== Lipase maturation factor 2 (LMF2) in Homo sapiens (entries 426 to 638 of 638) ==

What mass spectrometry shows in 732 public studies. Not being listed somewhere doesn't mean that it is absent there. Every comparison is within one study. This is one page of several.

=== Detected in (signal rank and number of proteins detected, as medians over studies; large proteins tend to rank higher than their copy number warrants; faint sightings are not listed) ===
skin organoid epidermis; rank 4300 of 7100 (1 study)
HEL cells; rank 3800 of 5500 (1 study)
OVCAR-8 cells; rank 4100 of 6300 (2 studies, 4100 to 4200)
NCI-H929 cells; rank 4800 of 8500 (1 study)
embryoid bodies; rank 4400 of 7200 (1 study)
neural progenitor cells; rank 4200 of 6500 (2 studies, 3600 to 4800)
MelJuSo cells; rank 4300 of 6700 (1 study)
OCI-Ly1 cells; rank 4700 of 7900 (1 study)
iPSC-derived myoblasts; rank 4000 of 5700 (1 study)
embryonic stem cells; rank 5100 of 9300 (2 studies, 4500 to 5800)
brain; rank 4200 of 6300 (1 study)
hESC-derived organoids; rank 4500 of 7200 (1 study)
GP2d cells; rank 4400 of 6700 (1 study)
EA.hy926 cells; rank 4800 of 7900 (2 studies, 4100 to 5500)
mammary xenograft tumor (Homo sapiens with Mus musculus); rank 4900 of 8100 (1 study)
mobilized peripheral blood CD34+ cells; rank 4900 of 8300 (1 study)
hippocampal graft (Homo sapiens with Mus musculus); rank 4800 of 7600 (1 study)
HFFF-TERT fibroblasts (Homo sapiens with Human betaherpesvirus 5); rank 4600 of 7000 (2 studies, 4200 to 5000)
fibroblasts (Homo sapiens with Murine respirovirus); rank 4700 of 7300 (1 study)
Jurkat cells; rank 5100 of 8400 (3 studies, 4200 to 5300)
iPSC-derived dopaminergic neurons; rank 5300 of 8800 (1 study)
A-498 cells; rank 4900 of 7400 (1 study)
KYSE-270 cells; rank 5200 of 8300 (1 study)
trophectoderm-like cells; rank 5300 of 8600 (1 study)
1321N1 cells; rank 6100 of 11000 (1 study)
prefrontal cortex; rank 5800 of 8500 (1 study)
JJN-3 cells; rank 5900 of 8400 (1 study)

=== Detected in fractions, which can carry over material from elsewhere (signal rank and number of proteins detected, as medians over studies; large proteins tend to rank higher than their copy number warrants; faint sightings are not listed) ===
glioblastoma cells, mitochondria-associated membranes; rank 380 of 7500 (1 study)
lung adenocarcinoma cell lines, membranes; rank 360 of 2200 (1 study)
PNT2 cells, membranes; rank 510 of 3000 (1 study)
adipocytes, mitochondria; rank 420 of 2000 (1 study)
HT-1197 cells, amyloid fraction; rank 360 of 1500 (1 study)
SK-BR-3 cells, membranes; rank 530 of 2500 (1 study)
engineered vascular tissue, ECM-enriched extract (guanidine); rank 990 of 7800 (1 study)
myeloma plasma cells, cell surface; rank 510 of 2000 (1 study)
vascular smooth muscle cells, extracellular vesicles; rank 720 of 3900 (1 study)
engineered vascular tissue, soluble extract; rank 1200 of 8100 (1 study)
RPMI 8226 cells, cell surface; rank 900 of 3400 (1 study)
retinal pigment epithelium, mitochondria-enriched fraction; rank 990 of 4100 (1 study)
liver, microsomes; rank 990 of 3800 (1 study)
HEK293 cells, mitochondria; rank 1400 of 7000 (2 studies, 800 to 2000)
foreskin fibroblasts, cytoplasm; rank 1300 of 5900 (1 study)
metastatic melanoma tissue, extracellular vesicles; rank 1500 of 6000 (1 study)

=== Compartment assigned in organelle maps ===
endoplasmic reticulum; U2OS cells, Flp-In 293 cells, MRC-5 cells, fibroblasts, HFFF2 cells, liver, HEK293 cells, SGBS adipocytes, THP-1 cells, iNeurons, A549 cells

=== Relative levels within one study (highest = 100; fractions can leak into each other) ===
thyroid cancer cells 100, central nervous system cancer cell lines 94, skin cancer cell lines 77, upper aerodigestive tract cancer cell lines 77, down to haematopoietic and lymphoid cancer cell lines 28
BT-549 cells 100, HCC70 cells 64, HCC1569 cells 62, HCC1187 cells 61, down to HCC1954 cells 38
HCC38 cells 100, MDA-MB-157 cells 84, HCC1143 cells 78, CAL-51 cells 67, down to MCF7 cells 46
hepatic stellate cells 100, hepatocytes 68, liver sinusoidal endothelial cells 44, Kupffer cells 21
foreskin fibroblasts 100, embryoid bodies 38, induced pluripotent stem cells 31
foreskin fibroblasts 100, embryoid bodies 47, embryonic stem cells 37
foreskin fibroblasts 100, embryoid bodies 55, embryonic stem cells 46
SK-MEL-3 cells 100, RPMI-7951 cells 56, G-361 cells 55, SK-MEL-1 cells 45, down to A375 cells 15
ALL-PO cells 100, COG-LL-394h cells 86, TALL-104 cells 72, TMD5 cells 47, down to TANOUE cells 16
SU.86.86 cells 100, TT cells 48, KYSE-270 cells 25, COR-L24 cells 15
foreskin fibroblasts 100, 2102Ep cells 30
iPSC-derived endothelial cells 100, HUVEC 51, induced pluripotent stem cells 20
CAL-33 cells 100, SK-N-AS cells 42, HEK293T cells 39, Jurkat cells 27
RPE1 cells 100, U2OS cells 65, HEK293T cells 36, HCT116 cells 23
SNU-387 cells 100, Huh7 cells 51, HLE cells 44, HepG2 cells 41, down to SNU-182 cells 10
A431 cells 100, LPS141 cells 78, NCI-H1975 cells 76, BLM cells 74, down to Jurkat cells 12
HPAC cells 100, SW1990 cells 87, PANC-1 cells 67, AsPC-1 cells 48, down to Panc 10.05 cells 44
GAMG cells 100, HepG2 cells 57, U2OS cells 45, A549 cells 44, down to K562 cells 2
SNU-387 cells 100, Huh7 cells 51, HLE cells 44, HepG2 cells 40, down to SNU-182 cells 10
JHOC-5 cells 100, SK-OV-3 cells 79, CaOV3 cells 77, KURAMOCHI cells 46, down to OVSAHO cells 26
fractions of HEK293T cells: REEP5-positive ER membrane vesicles 100, microsomes 14, whole 5
fractions of HEK293T cells: SEC61b-positive ER membrane vesicles 100, microsomes 18, whole 10
fractions of MDA-MB-231 cells: motile vesicles 100, blebbisomes 55, large extracellular vesicles 54, small extracellular vesicles 5

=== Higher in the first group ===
human 22Rv1 prostate cancer cells; long-term zinc treatment vs untreated: 1.8x (n=3)
human 22Rv1 prostate cancer cells vs human RWPE-1 benign prostate epithelial cells; 22Rv1 prostate cancer cells vs benign RWPE-1 cells, both in MEM: 1.9x (n=3)
human A549-ACE2 cells; DZNep vs vehicle, SARS-CoV-2 infected: 1.6x (n=4)
human ASC/TERT1 adipose-derived mesenchymal stem cells carrying an empty vector; osteogenic induction for 14 days vs growth medium (day 0), mock control cells: 4.5x (n=3)
brain microvessels isolated from post-mortem human cortex; development group (neonates and infants) vs children and adults: 1.9x (n=10)
10-week cortical organoids differentiated from human induced pluripotent stem cells vs human induced pluripotent stem cells (UCLiOO017-A-1 line); cortical organoids (BrainPhys medium) vs undifferentiated iPSCs: 2.4x (n=3)
cultured human cells; STM METTL3 inhibitor vs DMSO: 1.3x (n=4)
human GSC456 glioblastoma stem cells; YRDC knockdown vs control knockdown, both in high threonine medium: 1.8x (n=4)
human Flp-In T-REx HEK293 cells inducibly expressing V5-FLAG-tagged GCase or empty vector; E326K GCase overexpression vs empty vector: 1.4x (n=2)
human HEK293 cells; MRPS27 knockout vs wild type: 1.6x (n=4)
differentiated human HepaRG hepatocyte-like cells; middle-dose deoxynivalenol vs DMSO vehicle: 1.8x (n=4)
differentiated human HepaRG hepatocyte-like cells; high-dose deoxynivalenol vs DMSO vehicle: 2x (n=4)
human HFF-1 foreskin fibroblasts; HCMV infection (72 h) vs mock, in wild-type cells: 1.8x (n=4)
human HFF-1 foreskin fibroblasts; HCMV infection (48 h) vs mock, in ZAP knockout cells: 1.6x (n=4)
human HT-1080 cells; PSTK knockout vs wild type: 2.4x (n=5)
human HT-1080 cells; PSTK knockout vs wild type, both treated with BSO: 1.9x (n=5)
human HT-29 colorectal adenocarcinoma cells; 50 µM mitragynine (24 h) vs DMSO vehicle: 1.6x (n=5)
human Huh7 hepatoma cells; MERS-CoV infection (24 h) vs mock: 1.4x (n=3)
induced hepatocytes differentiated from human iPSCs in culture vs human induced pluripotent stem cells; induced hepatocytes vs iPSCs, both control: 3x (n=5)
human hiPSC-derived Ngn2-induced neurons vs human hiPSCs; Ngn2-induced neurons (18 days) vs hiPSCs: 1.9x (n=2)
H9 human embryonic stem cells differentiating into induced neurons by NGN2 induction; day 1 vs day 0 of neuronal differentiation: 1.6x (n=2)
H9 human embryonic stem cells differentiating into induced neurons by NGN2 induction; day 2 vs day 0 of neuronal differentiation: 2.1x (n=2)
H9 human embryonic stem cells differentiating into induced neurons by NGN2 induction; day 4 vs day 0 of neuronal differentiation: 1.6x (n=2)
H9 human embryonic stem cells differentiating into induced neurons by NGN2 induction; day 6 vs day 0 of neuronal differentiation: 1.7x (n=2); this study has 3 more such comparisons
human iPSC-derived cells carrying doxycycline-inducible NGN2, cultured feeder-free; day 7 of neuronal induction vs undifferentiated iPSCs: 1.7x (n=3)
human iPSC-derived cells carrying doxycycline-inducible NGN2, cultured feeder-free; day 14 of neuronal induction vs undifferentiated iPSCs: 1.9x (n=3)
small extracellular vesicles from the supernatant of human iPSC-derived astrocytes; JC polyomavirus infection (day 28) vs mock infection: 2.1x (n=4)
human iPSC-derived cardiomyocytes; day 60 vs day 5 of maturation, cTnC D65A mutant: 3.5x (n=3)
human iPSC-derived endothelial cells vs human induced pluripotent stem cells; iPSC-derived endothelial cells (day 21) vs undifferentiated iPSCs: 5.3x (n=3)
human induced pluripotent stem cells differentiated into keratinocytes in culture; day 17 of differentiation vs day 0: 3.1x (n=5)
human Ff-I01 iPSCs differentiated into hepatocyte-like cells in 2D culture; day 4 of differentiation vs day 0 iPSCs: 2.7x (n=2)
human Ff-I01 iPSCs differentiated into hepatocyte-like cells in 2D culture; day 7 of differentiation vs day 0 iPSCs: 3.1x (n=3)
human Ff-I01 iPSCs differentiated into hepatocyte-like cells in 2D culture; day 9 of differentiation vs day 0 iPSCs: 3.7x (n=3)
human Ff-I01 iPSCs differentiated into hepatocyte-like cells in 2D culture; day 11 of differentiation vs day 0 iPSCs: 6.2x (n=3); this study has 3 more such comparisons
human LNCaP cells grown in charcoal-stripped serum medium; 10 nM R1881 vs ethanol vehicle: 1.6x (n=3)
membrane proteins from human lung adenocarcinoma cell lines; CL1-5 cell line vs CL1-0 cell line: 1.7x (n=3)
human MCF10A cells; TGF-β1 (10 days) vs untreated: 2x (n=2)
human MCF7 breast cancer cells; long-term estrogen-deprived (LTED) vs parental, both serum-starved and unstimulated: 1.6x (n=3)
human MCF7 breast cancer cells; long-term estrogen-deprived (LTED) cells in their own estrogen-free medium vs parental cells in normal medium: 2.2x (n=3)
human MCF7 breast cancer cells; long-term estrogen deprivation vs parental regular medium: 2.1x (n=3)
human MDA-MB-231 breast cancer cells; palbociclib (7 days) vs DMSO, in serum-containing medium: 1.6x (n=2)
human MDA-MB-231 breast cancer cells; palbociclib (7 days) vs DMSO, serum-free medium for the last 24 h: 1.4x (n=3)
human MDA-MB-231 breast cancer cells; actinomycin D (18 h) vs untreated: 1.6x (n=5)
neural progenitor cells differentiated from human induced pluripotent stem cells vs human induced pluripotent stem cells; neural progenitor cells vs pluripotent stem cells: 2.1x (n=6)
human OE33 oesophageal adenocarcinoma cells; radioresistant OE33R vs parental radiosensitive OE33P: 1.8x (n=4)
human PaTu-8902 pancreatic cancer cells; 500 nM brequinar (7 days) vs DMSO: 2.1x (n=3)
human PaTu-8902 pancreatic cancer cells; 5 uM brequinar (7 days) vs DMSO: 1.9x (n=3)
human PaTu-8988T pancreatic cancer cells; 5 uM brequinar (24 h) vs DMSO: 1.7x (n=3)
human PC3 prostate cancer cells vs human RWPE-1 benign prostate epithelial cells; PC3 prostate cancer cells vs benign RWPE-1 cells, both in MEM: 2.5x (n=3)
human ReNcell neural stem cells differentiated into neurons; day 3 vs day 0 of neuronal induction, 2D culture: 1.8x (n=2)
human ReNcell neural stem cells differentiated into neurons; day 8 vs day 0 of neuronal induction, 2D culture: 2.2x (n=2)
human ReNcell neural stem cells differentiated into neurons; day 18 vs day 0 of neuronal induction, 2D culture: 1.8x (n=2)
human ReNcell neural stem cells differentiated into neurons; day 18 vs day 0 of neuronal induction, 3D culture: 1.7x (n=2)
human SEM B-cell acute lymphoblastic leukemia cells carrying an auxin-inducible degron on CTCF; CTCF degradation by IAA (48 h) vs untreated: 1.4x (n=3)
human SH-SY5Y neuroblastoma cells; retinoic acid (7 days) vs vehicle: quantified only in RA 7 d (n=3)
human SH-SY5Y neuroblastoma cells; differentiated vs undifferentiated, wild type: 1.5x (n=3)
full-thickness skin biopsies from leg wounds of healthy older adults; 2 days after wounding vs 1 day after wounding: 1.4x (n=14)
human SW620 colorectal adenocarcinoma cells expressing HLA-A*03:01; chemotherapy vs DMSO: 1.6x (n=3)
PMA-differentiated human THP-1 macrophages; MVA infection (12 h) vs mock-infected (12 h): 1.4x (n=2)
PMA-differentiated human THP-1 macrophages vs human THP-1 cells; PMA-differentiated M0 macrophages vs undifferentiated THP-1 monocytes: 2.7x (n=3)
human naive pluripotent stem cells differentiated in 2D culture toward trophectoderm; 2% DMSO vs N2B27 medium without DMSO: 1.7x
human U1 promonocytic cells latently infected with HIV-1; DON vs untreated: 1.4x (n=3)
human U1 promonocytic cells latently infected with HIV-1; DON plus prostratin vs untreated: 1.4x (n=3)

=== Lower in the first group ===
human A549 lung adenocarcinoma cells; dexamethasone (1 µM, 48 h) vs untreated: 1.7x (n=4)
primary human brain astrocytes cultured from healthy cortical tissue; SARS-CoV-2 infection vs mock: 1.6x (n=3)
primary human brain astrocytes cultured from healthy cortical tissue; HIV-1 and SARS-CoV-2 co-infection vs mock: 1.7x (n=3)
primary B cells isolated from human peripheral blood and cultured; EBV infection (2 days) vs uninfected: 1.5x (n=3)
primary B cells isolated from human peripheral blood and cultured; EBV infection (4 days) vs uninfected: 1.5x (n=3)
primary B cells isolated from human peripheral blood and cultured; EBV infection (7 days) vs uninfected: 1.4x (n=3)
microdissected parenchymal regions of pancreas from pancreatic ductal adenocarcinoma patients; neoplastic parenchyma vs histologically healthy acinar parenchyma: 2.9x (n=9)
laser-microdissected epithelial cells from human fallopian tube lesions and high-grade serous carcinoma; invasive carcinoma vs FOXJ1-negative epithelium: 2.1x (n=6)
hepatic progenitor cells (day 9 of differentiation) derived from human embryonic stem cells; HNF4A DNA-binding domain deletion vs wild type, at day 9: 2.3x (n=4)
human HepG2 hepatoma cells; diclofenac plus interleukin-6 vs interleukin-6 alone: 1.7x (n=3)
human HepG2 hepatoma cells; diclofenac vs DMSO vehicle: 1.6x (n=3)
human Huh7.5 hepatoma cells transduced with lentivirus; Zika virus infection vs mock, in empty-vector control cells: 5.6x (n=4)
human Huh7.5 hepatoma cells transduced with lentivirus; dengue virus 2 infection vs mock, in empty-vector control cells: 3.4x (n=5)
human induced pluripotent stem cells 201B7 vs human dermal fibroblasts HDF1388 in culture; iPSC 201B7 vs parental dermal fibroblasts: 6.4x (n=3)
human K029A melanoma cells; chronic BRAF-inhibitor resistant vs parental, both DMSO-treated: 4.8x (n=3)
immortalized human KM155C25 skeletal muscle satellite cells; differentiation day 3 (72 h) vs proliferating myoblasts (day -1): 1.3x (n=3)
immortalized human KM155C25 skeletal muscle satellite cells; differentiation day 4 (96 h) vs proliferating myoblasts (day -1): 1.4x (n=3)
human MCF7 breast cancer cells; STARD7 shRNA knockdown vs control shRNA: 1.6x (n=3)
human MKL-1 Merkel cell carcinoma cells; TA shRNA knockdown vs wild type (10 days): 1.7x (n=3)
formalin-fixed paraffin-embedded pancreas tissue from people; acinar cell carcinoma vs normal: 5.7x (n=9)
formalin-fixed paraffin-embedded pancreas tissue from people; pancreatoblastoma vs normal: 13x (n=9)
formalin-fixed paraffin-embedded pancreas tissue from people; pancreatic ductal adenocarcinoma vs normal: 5.2x (n=9)
human PC3 cells; compound T (48 h) vs DMSO: 2.2x (n=3)
laser-microdissected cells from formalin-fixed prostate tissue of a patient with signet ring cell carcinoma; signet ring carcinoma cells vs non-cancerous epithelial cells: 1.7x (n=3)
in vitro differentiated human SGBS adipocytes; 10 µM TBBPA vs DMSO (4 days): 2.2x (n=4)
in vitro differentiated human SGBS adipocytes; 10 µM TBBPA vs DMSO (8 days): 4.5x (n=4)
in vitro differentiated human SGBS adipocytes; 10 µM TCBPA vs DMSO (8 days): 2.1x (n=4)
chromatin fraction of human U2OS cells; H2O2 (60 min) vs untreated: quantified only in untreated (n=4)

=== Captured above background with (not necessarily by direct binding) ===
anti-HA pull-downs from human A549 cells constitutively expressing HA-tagged proteins; HA-calnexin pull-down vs HA tag alone, mock-infected: quantified only in CNX mock (n=4)
anti-FLAG pull-downs from human AC16 cardiomyocytes; FLAG-PLIN5 pull-down vs FLAG-β-Gal pull-down: quantified only in PLIN5 wt IP (n=3)
anti-FLAG pull-downs from human AC16 cardiomyocytes; FLAG-PLIN5(Δ461-463) pull-down vs FLAG-β-Gal pull-down: quantified only in PLIN5 Δ461-463 IP (n=3)
GFP pull-downs from human cultured epithelial cells; TXNDC15-GFP pull-down vs control IP: 320x (n=2)
streptavidin pull-downs of BioID-labelled proteins from human Flp-In T-REx 293 cells; RPAP3 BioID vs EGFP BioID, with FBS: 2x (n=3)
anti-HA pull-downs from human glioblastoma cells; CD47 pull-down vs control vector: 4.5x (n=3)
anti-FLAG pull-downs from human HaCaT keratinocytes expressing FLAG-tagged dengue virus envelope protein; wild-type envelope pull-down vs control pull-down: 4.7x (n=3)
anti-FLAG pull-downs from human HaCaT keratinocytes expressing FLAG-tagged dengue virus envelope protein; E273T envelope pull-down vs control pull-down: 7.2x (n=3)
GFP-Trap pull-downs from human HEK-293 T-REx Flp-In cells; GFP-METTL9 pull-down vs GFP alone: 3.3x (n=3)
anti-FLAG pull-downs from human Flp-In T-REx HEK293 cells inducibly expressing V5-FLAG-tagged GCase or empty vector; E326K GCase pull-down vs empty vector control: 4.5x (n=2)
streptavidin pull-downs of biotinylated proteins from human HEK293 Flp-In cells expressing TurboID-RNF10 vs streptavidin pull-downs of biotinylated proteins from human HEK293 Flp-In cells expressing TurboID-eGFP; TurboID-RNF10 (24 h) pull-down vs TurboID-eGFP (6 h induction) pull-down: 3.5x (n=3)
anti-GFP BiCAP pull-downs from human HEK293T cells co-expressing V1 and V2 constructs; FAM134B BiCAP pull-down vs control vector pull-down, both with Torin 1: quantified only in FAM134B Torin (n=3)
streptavidin pull-downs from human HEK293T (Flp-In T-REx 293) cells with tetracycline-induced expression of the biotin ligase BirA*, grown with biotin; PSMA4-BirA* pull-down vs BirA* alone: 2.8x (n=4)
acyl-biotin exchange pull-downs from human HEK293T cells; with hydroxylamine vs without hydroxylamine: quantified only in with hydroxylamine (n=2)
streptavidin pull-downs of biotinylated proteins from human HEK293T cells transiently expressing APEX2 fusion proteins; GPER1-APEX2 with estradiol vs APEX2-NES control: 2.9x (n=3)
anti-FLAG pull-downs from human HEK293T cells co-expressing PLD3 and FICD; PLD3-FLAG pull-down vs untagged PLD3 control: 7.5x (n=3)
anti-myc pull-downs from human HEK293T cells; EMC1-myc (Bpa variants) pull-down vs empty vector control: 3.5x (n=4)
anti-FLAG pull-downs from mitochondria of human HEK293T cells; TOMM22-FLAG pull-down vs empty vector pull-down: 3.2x (n=4)
streptavidin pull-downs from ER membrane fractions of human HEK293T cells treated with oleic acid; TurboID-TMEM120A vs TurboID-NES: 4.2x (n=3)
streptavidin pull-downs of biotinylated proteins from human HEK293 T-REx cells expressing miniTurboID-V5; PRICKLE3 miniTurboID vs miniTurboID alone: 3.9x (n=5)
anti-FLAG pull-downs from human Huh7 cells expressing FLAG-tagged dengue virus envelope protein; wild-type envelope pull-down vs control pull-down: 8.7x (n=3)
anti-FLAG pull-downs from human Huh7 cells expressing FLAG-tagged dengue virus envelope protein; E273T envelope pull-down vs control pull-down: 12x (n=3)
GFP-Trap pull-downs from lentivirally transduced human HUVECs; mEGFP-SEC22B pull-down vs mEGFP alone pull-down: 13x (n=3)
streptavidin pull-downs of biotinylated proteins from human MCF-10A breast epithelial cells stably expressing BioID fusions; NEK5-BioID pull-down vs empty-vector BioID: quantified only in NEK5-BioID (n=3)
anti-GFP pull-downs from human MCF-7 cells overexpressing GFP-tagged proteins vs anti-GFP pull-downs from human MCF-7 cells overexpressing GFP; GFP-TSPN6 pull-down vs GFP alone: 5.2x (n=4)
probe-labelled, click-enriched proteins from human PANC-1 cells overexpressing ZDHHC15; ZDHHC15(Y184G) vs wild-type ZDHHC15, both labelled with 20-cPr probe: 2.4x (n=4)
streptavidin pull-downs from human RCC4 clear cell renal carcinoma cells expressing TurboID fusions; HILPDA-TurboID pull-down vs NES-TurboID pull-down: 2.1x (n=2)
streptavidin-enriched proteins from human SJSA-1 cells photo-crosslinked with clickable probes; probe 2 vs Navtemadlin alone without probe: quantified only in Probe 2 (n=4)
streptavidin-type (NeutrAvidin) enrichment of probe-labelled proteins from human SJSA-1 cells; OB-b3 probe vs parent compound OB-b alone: quantified only in probe (n=4)
anti-gH immunoprecipitates from human TIME microvascular endothelial cells; anti-gH IP of cells with wild-type gO virions vs uninfected cells: quantified only in WT virions (n=3)
BioID proximity-labelled proteins from human T-REx HEK293 cells; NS2B BioID vs negative control: 7.8x (n=4)
BioID proximity-labelled proteins from human T-REx HEK293 cells; NS4A BioID vs negative control: 19x (n=4)
BioID proximity-labelled proteins from human T-REx HEK293 cells; NS4B BioID vs negative control: 9.9x (n=4)
streptavidin pull-downs from human U87MG glioma cells; surface-biotinylated capture vs control capture, normoxia: quantified only in Surface normoxia (n=3)
streptavidin pull-downs from human U87MG glioma cells; surface-biotinylated capture vs control capture, hypoxia: quantified only in Surface hypoxia (n=3)

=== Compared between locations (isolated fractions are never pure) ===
extracellular vesicles isolated by density gradient from postmortem brain tissue of individuals with Alzheimer's disease; density fraction 7 (mitochondria-enriched EVs) vs fraction 4 (endo-lysosomal-enriched EVs): 2.6x higher (n=8)
Homo sapiens; cancer-associated fibroblasts vs cancer cell lines: 3.3x higher (n=3)
Homo sapiens CD4+ T cells; membrane/organelle fraction vs cytosol, resting cells: 2.6x higher (n=3)
cortical brain tissue of healthy adult humans; isolated cerebral vessels vs bulk cortical tissue: 6.6x higher (n=4)
Homo sapiens; embryonic stem cells vs foreskin fibroblasts: quantified only in Fibroblasts (n=3)
laser-microdissected epithelial cells from human fallopian tube lesions and high-grade serous carcinoma; FOXJ1-positive vs FOXJ1-negative epithelium: 1.6x lower (n=25)
Homo sapiens; fibroblasts vs iPSCs: 3.3x higher (n=3)
Homo sapiens; foreskin fibroblasts vs H9 embryonic stem cells: 2.7x higher (n=3)
Homo sapiens; foreskin fibroblasts vs HS980 embryonic stem cells: 2.2x higher (n=3)
Homo sapiens foreskin fibroblasts; nuclear vs cytoplasmic fraction, mock-infected: 3.3x lower (n=3)
Homo sapiens; HepG2 cells vs PH5CH hepatocytes: 1.7x higher (n=3)
Homo sapiens; HUVECs vs iPSCs: 2.6x higher (n=3)
Homo sapiens; KURAMOCHI vs OVSAHO cells: 1.8x higher (n=6)
Homo sapiens; KURAMOCHI vs CAOV3 cells: 1.7x lower (n=6)
extracellular vesicles from human MDA-MB-231 breast cancer cells; MoVes vs small EVs: 22x higher (n=3)
Homo sapiens; ductal organoids vs exocrine tissue: 4.8x lower (n=2)
Homo sapiens; islets vs exocrine tissue, non-pregnant: 1.6x lower (n=6)

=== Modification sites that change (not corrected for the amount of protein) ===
S670 phosphorylation (Q9BU23): human RC-K8 lymphoma cell clones; ZNF217 knockout vs wild type: 2x lower (n=4)
S682 phosphorylation (Q9BU23): human BL-2 Burkitt lymphoma cells; 30 min anti-IgM stimulation vs unstimulated, both with DMSO solvent: 2.1x higher (n=2)
S700 phosphorylation (Q9BU23): human RPE-1 retinal pigment epithelial cells; DYRK1A(WT)-SFB overexpression vs parental: 2.6x lower (n=4)